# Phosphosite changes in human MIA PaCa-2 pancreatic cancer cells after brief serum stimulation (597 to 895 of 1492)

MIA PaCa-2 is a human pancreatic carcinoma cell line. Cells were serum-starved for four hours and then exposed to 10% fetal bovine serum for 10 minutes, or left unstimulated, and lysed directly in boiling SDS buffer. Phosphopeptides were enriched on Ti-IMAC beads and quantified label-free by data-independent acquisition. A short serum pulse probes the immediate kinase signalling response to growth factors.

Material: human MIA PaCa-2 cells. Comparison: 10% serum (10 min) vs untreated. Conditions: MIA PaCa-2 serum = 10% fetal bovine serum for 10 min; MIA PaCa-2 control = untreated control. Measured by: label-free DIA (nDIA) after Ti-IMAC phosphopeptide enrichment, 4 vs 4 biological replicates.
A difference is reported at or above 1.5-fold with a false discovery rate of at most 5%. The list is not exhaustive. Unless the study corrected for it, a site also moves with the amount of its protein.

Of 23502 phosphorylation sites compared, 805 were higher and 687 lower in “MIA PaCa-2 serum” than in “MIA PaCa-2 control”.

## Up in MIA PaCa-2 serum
* CBY2 S293, Protein chibby homolog 2 [Q8NA61] [3.2x, 4/4 agree]
* RFLNB S6, Refilin-B [Q8N5W9] [3.1x, 4/4 agree]
* SMARCAD1 S79, SWI/SNF-related matrix-associated actin-dependent regulator of chromatin subfamily A containing DEAD/H box 1 [Q9H4L7] [3.1x, 4/4 agree]
* KMT2C S3521, Histone-lysine N-methyltransferase 2C [Q8NEZ4] [3.1x, 4/4 agree]
* USP32 S1361, Ubiquitin carboxyl-terminal hydrolase 32 [Q8NFA0] [3.1x, 4/4 agree]
* CNST S293, Consortin [Q6PJW8] [3.1x, 4/4 agree]
* ZC3H13 S1364, Zinc finger CCCH domain-containing protein 13 [Q5T200] [3.1x, 4/4 agree]
* RHPN2 S639, Rhophilin-2 [Q8IUC4] [3.1x, 4/4 agree]
* IRS1 S330, Insulin receptor substrate 1 [P35568] [3.1x, 4/4 agree]
* TSC2 S1371, Tuberin [P49815] [3.1x, 4/4 agree]
* ZCCHC17 S114, Zinc finger CCHC domain-containing protein 17 [Q9NP64] [3.1x, 4/4 agree]
* CAD S1406, Multifunctional protein CAD [P27708] [3x, 4/4 agree]
* CUL7 S1124, Cullin-7 [Q14999] [3x, 4/4 agree]
* BRAF T753, Serine/threonine-protein kinase B-raf [P15056] [3x, 4/4 agree]
* FLNC S2233, Filamin-C [Q14315] [3x, 4/4 agree]
* CABLES1 T415, CDK5 and ABL1 enzyme substrate 1 [Q8TDN4] [3x, 4/4 agree]
* CIC S1648, Protein capicua homolog [Q96RK0] [3x, 4/4 agree]
* PPIP5K2 S1108, Inositol hexakisphosphate and diphosphoinositol-pentakisphosphate kinase 2 [O43314] [3x, 4/4 agree]
* NFATC2IP S390, NFATC2-interacting protein [Q8NCF5] [3x, 4/4 agree]
* DENND5B S833, DENN domain-containing protein 5B [Q6ZUT9] [3x, 4/4 agree]
* SMC5 S35, Structural maintenance of chromosomes protein 5 [Q8IY18] [3x, 4/4 agree]
* DENND2C S271, DENN domain-containing protein 2C [Q68D51] [3x, 4/4 agree]
* IQGAP2 S16, Ras GTPase-activating-like protein IQGAP2 [Q13576] [3x, 4/4 agree]
* MBD5 S246, Methyl-CpG-binding domain protein 5 [Q9P267] [3x, 4/4 agree]
* ENGASE S66, Cytosolic endo-beta-N-acetylglucosaminidase [Q8NFI3] [2.9x, 4/4 agree]
* RPS6KA3 S415, Ribosomal protein S6 kinase alpha-3 [P51812] [2.9x, 4/4 agree]
* FAM83H S1025, Protein FAM83H [Q6ZRV2] [2.9x, 4/4 agree]
* ZMIZ2 S395, Zinc finger MIZ domain-containing protein 2 [Q8NF64] [2.9x, 4/4 agree]
* CDAN1 S285, Codanin-1 [Q8IWY9] [2.9x, 4/4 agree]
* NUMA1 S1969, Nuclear mitotic apparatus protein 1 [Q14980] [2.9x, 4/4 agree]
* CTTN S426, Src substrate cortactin [Q14247] [2.9x, 4/4 agree]
* NCOR2 T1891, Nuclear receptor corepressor 2 [Q9Y618] [2.9x, 4/4 agree]
* NFATC3 S344, Nuclear factor of activated T-cells, cytoplasmic 3 [Q12968] [2.9x, 4/4 agree]
* PCM1 S1283, Pericentriolar material 1 protein [Q15154] [2.9x, 4/4 agree]
* HDAC9 S22, Histone deacetylase 9 [Q9UKV0] [2.9x, 4/4 agree]
* ARHGAP35 S589, Rho GTPase-activating protein 35 [Q9NRY4] [2.9x, 4/4 agree]
* TAB2 S524, TGF-beta-activated kinase 1 and MAP3K7-binding protein 2 [Q9NYJ8] [2.8x, 4/4 agree]
* FSD1 S486, Fibronectin type III and SPRY domain-containing protein 1 [Q9BTV5] [2.8x, 4/4 agree]
* ATRIP S518, ATR-interacting protein [Q8WXE1] [2.8x, 4/4 agree]
* PHKA2 S729, Phosphorylase b kinase regulatory subunit alpha, liver isoform [P46019] [2.8x, 4/4 agree]
* DENND4C S1225, DENN domain-containing protein 4C [Q5VZ89] [2.8x, 4/4 agree]
* ARFGAP2 S334, ADP-ribosylation factor GTPase-activating protein 2 [Q8N6H7] [2.8x, 4/4 agree]
* CDK16 S110, Cyclin-dependent kinase 16 [Q00536] [2.8x, 4/4 agree]
* MAP3K3 S337, Mitogen-activated protein kinase kinase kinase 3 [Q99759] [2.8x, 4/4 agree]
* TSC22D2 S598, TSC22 domain family protein 2 [O75157] [2.8x, 4/4 agree]
* TAF9 S149, Transcription initiation factor TFIID subunit 9 [Q16594] [2.8x, 4/4 agree]
* SETD1B T1558, Histone-lysine N-methyltransferase SETD1B [Q9UPS6] [2.8x, 4/4 agree]
* AKAP12 S286, A-kinase anchor protein 12 [Q02952] [2.8x, 4/4 agree]
* USP20 S333, Ubiquitin carboxyl-terminal hydrolase 20 [Q9Y2K6] [2.8x, 4/4 agree]
* NELFA T277, Negative elongation factor A [Q9H3P2] [2.8x, 4/4 agree]
* SRRM2 S1152, Serine/arginine repetitive matrix protein 2 [Q9UQ35] [2.8x, 4/4 agree]
* NCOR2 S67, Nuclear receptor corepressor 2 [Q9Y618] [2.7x, 4/4 agree]
* CLMN S921, Calmin [Q96JQ2] [2.7x, 4/4 agree]
* KMT2D S4883, Histone-lysine N-methyltransferase 2D [O14686] [2.7x, 4/4 agree]
* MCM3AP S114, Germinal-center associated nuclear protein [O60318] [2.7x, 4/4 agree]
* SEC22B S137, Vesicle-trafficking protein SEC22b [O75396] [2.7x, 4/4 agree]
* TRIM24 S685, Transcription intermediary factor 1-alpha [O15164] [2.7x, 4/4 agree]
* CDC27 S364, Cell division cycle protein 27 homolog [P30260] [2.7x, 4/4 agree]
* PAN3 S191, PAN2-PAN3 deadenylation complex subunit PAN3 [Q58A45] [2.7x, 4/4 agree]
* ARHGAP21 S1713, Rho GTPase-activating protein 21 [Q5T5U3] [2.7x, 4/4 agree]
* DDI2 S194, Protein DDI1 homolog 2 [Q5TDH0] [2.7x, 4/4 agree]
* RPS6KA3 Y580, Ribosomal protein S6 kinase alpha-3 [P51812] [2.7x, 4/4 agree]
* BBX S159, HMG box transcription factor BBX [Q8WY36] [2.7x, 4/4 agree]
* PKN2 T516, Serine/threonine-protein kinase N2 [Q16513] [2.7x, 4/4 agree]
* EPS15L1 S672, Epidermal growth factor receptor substrate 15-like 1 [Q9UBC2] [2.7x, 4/4 agree]
* SOS1 S1229, Son of sevenless homolog 1 [Q07889] [2.7x, 4/4 agree]
* AKAP11 S18, A-kinase anchor protein 11 [Q9UKA4] [2.7x, 4/4 agree]
* MEF2D S121, Myocyte-specific enhancer factor 2D [Q14814] [2.7x, 4/4 agree]
* BLOC1S4 S186, Biogenesis of lysosome-related organelles complex 1 subunit 4 [Q9NUP1] [2.7x, 4/4 agree]
* ERBB3 S982, Receptor tyrosine-protein kinase erbB-3 [P21860] [2.7x, 4/4 agree]
* SH3RF3 S400, E3 ubiquitin-protein ligase SH3RF3 [Q8TEJ3] [2.7x, 4/4 agree]
* VPS13D S2983, Intermembrane lipid transfer protein VPS13D [Q5THJ4] [2.7x, 4/4 agree]
* TBC1D9B S442, TBC1 domain family member 9B [Q66K14] [2.7x, 4/4 agree]
* ITPR3 S1843, Inositol 1,4,5-trisphosphate-gated calcium channel ITPR3 [Q14573] [2.6x, 4/4 agree]
* SEC14L1 S578, SEC14-like protein 1 [Q92503] [2.6x, 4/4 agree]
* PDCD4 S76, Programmed cell death protein 4 [Q53EL6] [2.6x, 4/4 agree]
* CYBRD1 S248, Plasma membrane ascorbate-dependent reductase CYBRD1 [Q53TN4] [2.6x, 4/4 agree]
* PRRC2A S456, Protein PRRC2A [P48634] [2.6x, 4/4 agree]
* PPP1R12A S507, Protein phosphatase 1 regulatory subunit 12A [O14974] [2.6x, 4/4 agree]
* PHIP S674, PH-interacting protein [Q8WWQ0] [2.6x, 4/4 agree]
* BAHD1 S8, Bromo adjacent homology domain-containing 1 protein [Q8TBE0] [2.6x, 4/4 agree]
* NFRKB S298, Nuclear factor related to kappa-B-binding protein [Q6P4R8] [2.6x, 4/4 agree]
* MAP7D1 S232, MAP7 domain-containing protein 1 [Q3KQU3] [2.6x, 4/4 agree]
* LNPK S194, Endoplasmic reticulum junction formation protein lunapark [Q9C0E8] [2.6x, 4/4 agree]
* TULP4 S1343, Tubby-related protein 4 [Q9NRJ4] [2.6x, 4/4 agree]
* WDR74 S361, WD repeat-containing protein 74 [Q6RFH5] [2.6x, 4/4 agree]
* TNS3 S361, Tensin-3 [Q68CZ2] [2.6x, 4/4 agree]
* NEK9 T333, Serine/threonine-protein kinase Nek9 [Q8TD19] [2.6x, 4/4 agree]
* PHF3 S1758, PHD finger protein 3 [Q92576] [2.6x, 4/4 agree]
* KANK2 S540, KN motif and ankyrin repeat domain-containing protein 2 [Q63ZY3] [2.6x, 4/4 agree]
* GLCCI1 S172, Glucocorticoid-induced transcript 1 protein [Q86VQ1] [2.6x, 4/4 agree]
* LARP4B S568, La-related protein 4B [Q92615] [2.6x, 4/4 agree]
* GYS1 S710, Glycogen [starch] synthase, muscle [P13807] [2.6x, 4/4 agree]
* CASP2 S157, Caspase-2 [P42575] [2.6x, 4/4 agree]
* TCF20 S1259, Transcription factor 20 [Q9UGU0] [2.6x, 4/4 agree]
* KLHL26 S426, Kelch-like protein 26 [Q53HC5] [2.5x, 4/4 agree]
* TBC1D5 S43, TBC1 domain family member 5 [Q92609] [2.5x, 4/4 agree]
* CDC42EP4 S174, Cdc42 effector protein 4 [Q9H3Q1] [2.5x, 4/4 agree]
* DENND4C S1346, DENN domain-containing protein 4C [Q5VZ89] [2.5x, 4/4 agree]
* PPP6R1 S726, Serine/threonine-protein phosphatase 6 regulatory subunit 1 [Q9UPN7] [2.5x, 4/4 agree]
* WIZ S1127, Protein Wiz [O95785] [2.5x, 4/4 agree]
* TP73 S412, Tumor protein p73 [O15350] [2.5x, 4/4 agree]
* TENT2 S116, Poly(A) RNA polymerase GLD2 [Q6PIY7] [2.5x, 4/4 agree]
* PRDM2 S421, PR domain zinc finger protein 2 [Q13029] [2.5x, 4/4 agree]
* TSC22D1 S414, TSC22 domain family protein 1 [Q15714] [2.5x, 4/4 agree]
* TCF12 S98, Transcription factor 12 [Q99081] [2.5x, 4/4 agree]
* PAPOLG S525, Poly(A) polymerase gamma [Q9BWT3] [2.5x, 4/4 agree]
* CAST S133, Calpastatin [P20810] [2.5x, 4/4 agree]
* AKT1S1 T246, Proline-rich AKT1 substrate 1 [Q96B36] [2.5x, 4/4 agree]
* MEPCE S152, 7SK snRNA methylphosphate capping enzyme [Q7L2J0] [2.5x, 4/4 agree]
* ACIN1 S132, Apoptotic chromatin condensation inducer in the nucleus [Q9UKV3] [2.5x, 4/4 agree]
* SH3BP2 S278, SH3 domain-binding protein 2 [P78314] [2.5x, 4/4 agree]
* MAP2 S833, Microtubule-associated protein 2 [P11137] [2.5x, 4/4 agree]
* ARHGEF11 T1462, Rho guanine nucleotide exchange factor 11 [O15085] [2.5x, 4/4 agree]
* CCDC74A S38, Coiled-coil domain-containing protein 74A [Q96AQ1] [2.5x, 4/4 agree]
* AASDH S649, Beta-alanine-activating enzyme [Q4L235] [2.4x, 4/4 agree]
* ZNF652 S197, Zinc finger protein 652 [Q9Y2D9] [2.4x, 4/4 agree]
* MYCBP2 S3090, E3 ubiquitin-protein ligase MYCBP2 [O75592] [2.4x, 4/4 agree]
* ACIN1 S400, Apoptotic chromatin condensation inducer in the nucleus [Q9UKV3] [2.4x, 4/4 agree]
* RPS6KB1 S447, Ribosomal protein S6 kinase beta-1 [P23443] [2.4x, 4/4 agree]
* TOM1 S160, Target of Myb1 membrane trafficking protein [O60784] [2.4x, 4/4 agree]
* NAMPT S314, Nicotinamide phosphoribosyltransferase [P43490] [2.4x, 4/4 agree]
* SH2B1 S96, SH2B adapter protein 1 [Q9NRF2] [2.4x, 4/4 agree]
* PHLDB2 S468, Pleckstrin homology-like domain family B member 2 [Q86SQ0] [2.4x, 4/4 agree]
* IRS2 S1174, Insulin receptor substrate 2 [Q9Y4H2] [2.4x, 4/4 agree]
* LUC7L2 S18, Putative RNA-binding protein Luc7-like 2 [Q9Y383] [2.4x, 4/4 agree]
* ITPR3 S1832, Inositol 1,4,5-trisphosphate-gated calcium channel ITPR3 [Q14573] [2.4x, 4/4 agree]
* PDE3B S495, cGMP-inhibited 3',5'-cyclic phosphodiesterase 3B [Q13370] [2.4x, 4/4 agree]
* VAMP7 S167, Vesicle-associated membrane protein 7 [P51809] [2.4x, 4/4 agree]
* KIF18B S662, Kinesin-like protein KIF18B [Q86Y91] [2.4x, 4/4 agree]
* ARHGEF12 S1288, Rho guanine nucleotide exchange factor 12 [Q9NZN5] [2.4x, 4/4 agree]
* POM121C S935, Nuclear envelope pore membrane protein POM 121C [A8CG34] [2.4x, 4/4 agree]
* ZBTB1 S393, Zinc finger and BTB domain-containing protein 1 [Q9Y2K1] [2.4x, 4/4 agree]
* NIFK S247, MKI67 FHA domain-interacting nucleolar phosphoprotein [Q9BYG3] [2.4x, 4/4 agree]
* PDLIM4 S120, PDZ and LIM domain protein 4 [P50479] [2.4x, 4/4 agree]
* SYMPK S494, Symplekin [Q92797] [2.4x, 4/4 agree]
* ZFYVE16 S896, Zinc finger FYVE domain-containing protein 16 [Q7Z3T8] [2.4x, 4/4 agree]
* LIN9 S65, Protein lin-9 homolog [Q5TKA1] [2.4x, 4/4 agree]
* GRWD1 T10, Glutamate-rich WD repeat-containing protein 1 [Q9BQ67] [2.4x, 4/4 agree]
* LASP1 S146, LIM and SH3 domain protein 1 [Q14847] [2.4x, 4/4 agree]
* RPS6KB1 S427, Ribosomal protein S6 kinase beta-1 [P23443] [2.4x, 4/4 agree]
* SLC20A2 S324, Sodium-dependent phosphate transporter 2 [Q08357] [2.4x, 4/4 agree]
* MEN1 S487, Menin [O00255] [2.4x, 4/4 agree]
* CEP131 S114, Centrosomal protein of 131 kDa [Q9UPN4] [2.4x, 4/4 agree]
* GPATCH8 T293, G patch domain-containing protein 8 [Q9UKJ3] [2.3x, 4/4 agree]
* CEP170 S1270, Centrosomal protein of 170 kDa [Q5SW79] [2.3x, 4/4 agree]
* TAB1 S7, TGF-beta-activated kinase 1 and MAP3K7-binding protein 1 [Q15750] [2.3x, 4/4 agree]
* CAMSAP1 S1229, Calmodulin-regulated spectrin-associated protein 1 [Q5T5Y3] [2.3x, 4/4 agree]
* AHNAK S5099, Neuroblast differentiation-associated protein AHNAK [Q09666] [2.3x, 4/4 agree]

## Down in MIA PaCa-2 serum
* MAP3K9 S693, Mitogen-activated protein kinase kinase kinase 9 [P80192] [6.1x, 4/4 agree]
* IMMT S390, MICOS complex subunit MIC60 [Q16891] [5.9x, 4/4 agree]
* MED12 S700, Mediator of RNA polymerase II transcription subunit 12 [Q93074] [5.9x, 4/4 agree]
* MED12 S698, Mediator of RNA polymerase II transcription subunit 12 [Q93074] [5.9x, 4/4 agree]
* MGRN1 S524, E3 ubiquitin-protein ligase MGRN1 [O60291] [5.8x, 4/4 agree]
* GTF3C1 S1062, General transcription factor 3C polypeptide 1 [Q12789] [5.8x, 4/4 agree]
* MAST1 S789, Microtubule-associated serine/threonine-protein kinase 1 [Q9Y2H9] [5.7x, 4/4 agree]
* OSBPL3 S30, Oxysterol-binding protein-related protein 3 [Q9H4L5] [5.7x, 4/4 agree]
* DGKQ S26, Diacylglycerol kinase theta [P52824] [5.7x, 4/4 agree]
* ITSN1 S986, Intersectin-1 [Q15811] [5.6x, 4/4 agree]
* AHNAK S4903, Neuroblast differentiation-associated protein AHNAK [Q09666] [5.6x, 4/4 agree]
* USP32 S1372, Ubiquitin carboxyl-terminal hydrolase 32 [Q8NFA0] [5.6x, 4/4 agree]
* ERBIN S1144, Erbin [Q96RT1] [5.6x, 4/4 agree]
* MAP2K7 S53, Dual specificity mitogen-activated protein kinase kinase 7 [O14733] [5.5x, 4/4 agree]
* RASAL2 T620, Ras GTPase-activating protein nGAP [Q9UJF2] [5.5x, 4/4 agree]
* CLPX T443, ATP-dependent clpX-like chaperone, mitochondrial [O76031] [5.5x, 4/4 agree]
* RASAL2 S641, Ras GTPase-activating protein nGAP [Q9UJF2] [5.4x, 4/4 agree]
* MKI67 T1261, Proliferation marker protein Ki-67 [P46013] [5.4x, 4/4 agree]
* PLEKHA7 S612, Pleckstrin homology domain-containing family A member 7 [Q6IQ23] [5.4x, 4/4 agree]
* CACHD1 S1138, VWFA and cache domain-containing protein 1 [Q5VU97] [5.3x, 4/4 agree]
* TANC2 S1530, Protein TANC2 [Q9HCD6] [5.2x, 4/4 agree]
* SEMA6B T713, Semaphorin-6B [Q9H3T3] [5.2x, 4/4 agree]
* MCM10 S593, Protein MCM10 homolog [Q7L590] [5.1x, 4/4 agree]
* HMGN3 S93, High mobility group nucleosome-binding domain-containing protein 3 [Q15651] [5.1x, 4/4 agree]
* ICE1 S1697, Little elongation complex subunit 1 [Q9Y2F5] [5.1x, 4/4 agree]
* ZNF609 S743, Zinc finger protein 609 [O15014] [5.1x, 4/4 agree]
* E2F8 T43, Transcription factor E2F8 [A0AVK6] [5x, 4/4 agree]
* FAM171A1 S494, Protein FAM171A1 [Q5VUB5] [5x, 4/4 agree]
* TNFAIP2 S68, Tumor necrosis factor alpha-induced protein 2 [Q03169] [5x, 4/4 agree]
* UTP14C S641, U3 small nucleolar RNA-associated protein 14 homolog C [Q5TAP6] [5x, 4/4 agree]
* ZDHHC5 S296, Palmitoyltransferase ZDHHC5 [Q9C0B5] [4.9x, 4/4 agree]
* GAPVD1 S466, GTPase-activating protein and VPS9 domain-containing protein 1 [Q14C86] [4.9x, 4/4 agree]
* SPECC1L S870, Cytospin-A [Q69YQ0] [4.9x, 4/4 agree]
* JUNB S251, Transcription factor JunB [P17275] [4.9x, 4/4 agree]
* ARHGEF40 S996, Rho guanine nucleotide exchange factor 40 [Q8TER5] [4.9x, 4/4 agree]
* PLCH1 S1535, 1-phosphatidylinositol 4,5-bisphosphate phosphodiesterase eta-1 [Q4KWH8] [4.8x, 4/4 agree]
* SLBP T62, Histone RNA hairpin-binding protein [Q14493] [4.8x, 4/4 agree]
* LRBA S1052, Lipopolysaccharide-responsive and beige-like anchor protein [P50851] [4.8x, 4/4 agree]
* PCNX1 S121, Pecanex-like protein 1 [Q96RV3] [4.7x, 4/4 agree]
* PARP1 S277, Poly [ADP-ribose] polymerase 1 [P09874] [4.7x, 4/4 agree]
* TBC1D4 S591, TBC1 domain family member 4 [O60343] [4.7x, 4/4 agree]
* CC2D1A S292, Coiled-coil and C2 domain-containing protein 1A [Q6P1N0] [4.6x, 4/4 agree]
* CFAP36 S253, Cilia- and flagella-associated protein 36 [Q96G28] [4.6x, 4/4 agree]
* SVIL S238, Supervillin [O95425] [4.6x, 4/4 agree]
* ATRX S25, Transcriptional regulator ATRX [P46100] [4.6x, 4/4 agree]
* PRKAG2 S71, 5'-AMP-activated protein kinase subunit gamma-2 [Q9UGJ0] [4.6x, 4/4 agree]
* EIF5B S186, Eukaryotic translation initiation factor 5B [O60841] [4.5x, 4/4 agree]
* DEPTOR S244, DEP domain-containing mTOR-interacting protein [Q8TB45] [4.5x, 4/4 agree]
* AFAP1 S664, Actin filament-associated protein 1 [Q8N556] [4.5x, 4/4 agree]
* RASAL2 S758, Ras GTPase-activating protein nGAP [Q9UJF2] [4.5x, 4/4 agree]
* TANC1 S1668, Protein TANC1 [Q9C0D5] [4.5x, 4/4 agree]
* SLCO4A1 T27, Solute carrier organic anion transporter family member 4A1 [Q96BD0] [4.5x, 4/4 agree]
* AHNAK2 S2831, Protein AHNAK2 [Q8IVF2] [4.5x, 4/4 agree]
* ATRX S316, Transcriptional regulator ATRX [P46100] [4.4x, 4/4 agree]
* ARHGEF11 S1478, Rho guanine nucleotide exchange factor 11 [O15085] [4.4x, 4/4 agree]
* BCORL1 S117, BCL-6 corepressor-like protein 1 [Q5H9F3] [4.4x, 4/4 agree]
* MINK1 T809, Misshapen-like kinase 1 [Q8N4C8] [4.4x, 4/4 agree]
* MCM2 S40, DNA replication licensing factor MCM2 [P49736] [4.4x, 4/4 agree]
* OFD1 S788, Centriole and centriolar satellite protein OFD1 [O75665] [4.3x, 4/4 agree]
* AHNAK2 S38, Protein AHNAK2 [Q8IVF2] [4.3x, 4/4 agree]
* EEF2K S445, Eukaryotic elongation factor 2 kinase [O00418] [4.3x, 4/4 agree]
* DOCK7 S30, Dedicator of cytokinesis protein 7 [Q96N67] [4.2x, 4/4 agree]
* COG2 S467, Conserved oligomeric Golgi complex subunit 2 [Q14746] [4.2x, 4/4 agree]
* ZFP36L1 S192, mRNA decay activator protein ZFP36L1 [Q07352] [4.2x, 4/4 agree]
* FKBP15 S320, FK506-binding protein 15 [Q5T1M5] [4.2x, 4/4 agree]
* CDC14A S484, Dual specificity protein phosphatase CDC14A [Q9UNH5] [4.2x, 4/4 agree]
* APC S2789, Adenomatous polyposis coli protein [P25054] [4.2x, 4/4 agree]
* TNKS1BP1 S498, 182 kDa tankyrase-1-binding protein [Q9C0C2] [4.2x, 4/4 agree]
* ARHGEF26 T370, Rho guanine nucleotide exchange factor 26 [Q96DR7] [4.2x, 4/4 agree]
* DMTN S372, Dematin [Q08495] [4.2x, 4/4 agree]
* PLEC S4622, Plectin [Q15149] [4.1x, 4/4 agree]
* AHNAK2 S365, Protein AHNAK2 [Q8IVF2] [4.1x, 4/4 agree]
* BRSK2 T509, Serine/threonine-protein kinase BRSK2 [Q8IWQ3] [4.1x, 4/4 agree]
* TULP4 S1374, Tubby-related protein 4 [Q9NRJ4] [4.1x, 4/4 agree]
* CAMSAP2 S936, Calmodulin-regulated spectrin-associated protein 2 [Q08AD1] [4.1x, 4/4 agree]
* EIF4G2 S395, Eukaryotic translation initiation factor 4 gamma 2 [P78344] [4.1x, 4/4 agree]
* IRF2BP2 S318, Interferon regulatory factor 2-binding protein 2 [Q7Z5L9] [4x, 4/4 agree]
* MGRN1 S515, E3 ubiquitin-protein ligase MGRN1 [O60291] [4x, 4/4 agree]
* PRAG1 S907, Inactive tyrosine-protein kinase PRAG1 [Q86YV5] [4x, 4/4 agree]
* FAM171A1 S460, Protein FAM171A1 [Q5VUB5] [4x, 4/4 agree]
* IWS1 S261, Protein IWS1 homolog [Q96ST2] [4x, 4/4 agree]
* KIF18B S639, Kinesin-like protein KIF18B [Q86Y91] [4x, 4/4 agree]
* ITSN2 S210, Intersectin-2 [Q9NZM3] [3.9x, 4/4 agree]
* PANX1 S182, Pannexin-1 [Q96RD7] [3.9x, 4/4 agree]
* FOXM1 S508, Forkhead box protein M1 [Q08050] [3.9x, 4/4 agree]
* DAXX S668, Death domain-associated protein 6 [Q9UER7] [3.9x, 4/4 agree]
* ERBB2 T1166, Receptor tyrosine-protein kinase erbB-2 [P04626] [3.9x, 4/4 agree]
* NUP153 S343, Nuclear pore complex protein Nup153 [P49790] [3.8x, 4/4 agree]
* PPP1R12B S687, Protein phosphatase 1 regulatory subunit 12B [O60237] [3.8x, 4/4 agree]
* EIF5B T301, Eukaryotic translation initiation factor 5B [O60841] [3.8x, 4/4 agree]
* CHD9 S2286, Chromodomain-helicase-DNA-binding protein 9 [Q3L8U1] [3.8x, 4/4 agree]
* ARHGAP11A S318, Rho GTPase-activating protein 11A [Q6P4F7] [3.8x, 4/4 agree]
* SOS2 S1267, Son of sevenless homolog 2 [Q07890] [3.7x, 4/4 agree]
* MYBL2 T538, Myb-related protein B [P10244] [3.7x, 4/4 agree]
* NACA S1827, Nascent polypeptide-associated complex subunit alpha, muscle-specific form [E9PAV3] [3.7x, 4/4 agree]
* ARHGEF40 S262, Rho guanine nucleotide exchange factor 40 [Q8TER5] [3.7x, 4/4 agree]
* NOTCH2 S2081, Neurogenic locus notch homolog protein 2 [Q04721] [3.7x, 4/4 agree]
* PDLIM7 S111, PDZ and LIM domain protein 7 [Q9NR12] [3.7x, 4/4 agree]
* CCP110 S366, Centriolar coiled-coil protein of 110 kDa [O43303] [3.7x, 4/4 agree]
* PIP5K1C S476, Phosphatidylinositol 4-phosphate 5-kinase type-1 gamma [O60331] [3.7x, 4/4 agree]
* TBKBP1 Y462, TANK-binding kinase 1-binding protein 1 [A7MCY6] [3.7x, 4/4 agree]
* SFPQ T226, Splicing factor, proline- and glutamine-rich [P23246] [3.7x, 4/4 agree]
* GON4L S2053, GON-4-like protein [Q3T8J9] [3.6x, 4/4 agree]
* RB1CC1 S629, RB1-inducible coiled-coil protein 1 [Q8TDY2] [3.6x, 4/4 agree]
* MARK3 T536, MAP/microtubule affinity-regulating kinase 3 [P27448] [3.6x, 4/4 agree]
* BRPF1 S238, Peregrin [P55201] [3.6x, 4/4 agree]
* ZC3H11A T321, Zinc finger CCCH domain-containing protein 11A [O75152] [3.6x, 4/4 agree]
* CTTN S282, Src substrate cortactin [Q14247] [3.6x, 4/4 agree]
* SGO1 S507, Shugoshin 1 [Q5FBB7] [3.6x, 4/4 agree]
* RABGAP1 T996, Rab GTPase-activating protein 1 [Q9Y3P9] [3.5x, 4/4 agree]
* PALM T141, Paralemmin-1 [O75781] [3.5x, 4/4 agree]
* PALM T145, Paralemmin-1 [O75781] [3.5x, 4/4 agree]
* SRGAP1 S932, SLIT-ROBO Rho GTPase-activating protein 1 [Q7Z6B7] [3.5x, 4/4 agree]
* JUND S255, Transcription factor JunD [P17535] [3.5x, 4/4 agree]
* PLEKHG3 S640, Pleckstrin homology domain-containing family G member 3 [A1L390] [3.5x, 4/4 agree]
* EIF4B S207, Eukaryotic translation initiation factor 4B [P23588] [3.4x, 4/4 agree]
* PSD3 S562, PH and SEC7 domain-containing protein 3 [Q9NYI0] [3.4x, 4/4 agree]
* CAMSAP3 S769, Calmodulin-regulated spectrin-associated protein 3 [Q9P1Y5] [3.4x, 4/4 agree]
* ARAF T253, Serine/threonine-protein kinase A-Raf [P10398] [3.4x, 4/4 agree]
* CPSF7 S409, Cleavage and polyadenylation specificity factor subunit 7 [Q8N684] [3.4x, 4/4 agree]
* SETX S2612, Probable helicase senataxin [Q7Z333] [3.3x, 4/4 agree]
* ITCH S240, E3 ubiquitin-protein ligase Itchy homolog [Q96J02] [3.3x, 4/4 agree]
* AHNAK S5735, Neuroblast differentiation-associated protein AHNAK [Q09666] [3.3x, 4/4 agree]
* SKA3 S152, Spindle and kinetochore-associated protein 3 [Q8IX90] [3.3x, 4/4 agree]
* FARP2 S27, FERM, ARHGEF and pleckstrin domain-containing protein 2 [O94887] [3.3x, 4/4 agree]
* TMEM51 S182, Transmembrane protein 51 [Q9NW97] [3.3x, 4/4 agree]
* PRRC2A S1110, Protein PRRC2A [P48634] [3.3x, 4/4 agree]
* F11R S287, Junctional adhesion molecule A [Q9Y624] [3.3x, 4/4 agree]
* SLK S571, STE20-like serine/threonine-protein kinase [Q9H2G2] [3.2x, 4/4 agree]
* CEP350 S2206, Centrosome-associated protein 350 [Q5VT06] [3.2x, 4/4 agree]
* PPP1R18 S213, Phostensin [Q6NYC8] [3.2x, 4/4 agree]
* PPP1R18 S209, Phostensin [Q6NYC8] [3.2x, 4/4 agree]
* SRRM2 S2688, Serine/arginine repetitive matrix protein 2 [Q9UQ35] [3.2x, 4/4 agree]
* NCOA7 S179, Nuclear receptor coactivator 7 [Q8NI08] [3.2x, 4/4 agree]
* KIF26A S31, Kinesin-like protein KIF26A [Q9ULI4] [3.2x, 4/4 agree]
* SLCO4A1 T37, Solute carrier organic anion transporter family member 4A1 [Q96BD0] [3.2x, 4/4 agree]
* AKAP10 S52, A-kinase anchor protein 10, mitochondrial [O43572] [3.2x, 4/4 agree]
* LARP4 S722, La-related protein 4 [Q71RC2] [3.2x, 4/4 agree]
* AHNAK2 S3986, Protein AHNAK2 [Q8IVF2] [3.2x, 4/4 agree]
* ITGB4 S1454, Integrin beta-4 [P16144] [3.2x, 4/4 agree]
* PEX11B S160, Peroxisomal membrane protein 11B [O96011] [3.2x, 4/4 agree]
* PKN3 S544, Serine/threonine-protein kinase N3 [Q6P5Z2] [3.1x, 4/4 agree]
* SSH3 S13, Protein phosphatase Slingshot homolog 3 [Q8TE77] [3.1x, 4/4 agree]
* SLC20A1 S455, Sodium-dependent phosphate transporter 1 [Q8WUM9] [3.1x, 4/4 agree]
* RASAL2 S635, Ras GTPase-activating protein nGAP [Q9UJF2] [3.1x, 4/4 agree]
* GMIP S923, GEM-interacting protein [Q9P107] [3.1x, 4/4 agree]
* SRRM2 S2018, Serine/arginine repetitive matrix protein 2 [Q9UQ35] [3.1x, 4/4 agree]
* CEP170 S356, Centrosomal protein of 170 kDa [Q5SW79] [3.1x, 4/4 agree]
* STARD13 S411, StAR-related lipid transfer protein 13 [Q9Y3M8] [3x, 4/4 agree]
* NOM1 S135, Nucleolar MIF4G domain-containing protein 1 [Q5C9Z4] [3x, 4/4 agree]